Apoptotic chromatin condensation inducer 1 (ACIN1), Equus caballus

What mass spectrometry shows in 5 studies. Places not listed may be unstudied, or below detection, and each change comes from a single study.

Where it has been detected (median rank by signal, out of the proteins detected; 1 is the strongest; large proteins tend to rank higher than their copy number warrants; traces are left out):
  endometrium	rank 490 of 2000 (1 study)
  myofibroblasts	rank 880 of 3200 (1 study)
  superficial digital flexor tendon	rank 1700 of 4600 (1 study)
  articular cartilage	rank 1500 of 3000 (1 study)
  common digital extensor tendon	rank 2000 of 3800 (1 study)
  deep digital flexor tendon	rank 2100 of 3900 (1 study)
  right ventricle	rank 2600 of 4600 (1 study)
  right atrium	rank 2700 of 4800 (1 study)
  left ventricle	rank 2700 of 4500 (1 study)
  left atrium	rank 2700 of 4500 (1 study)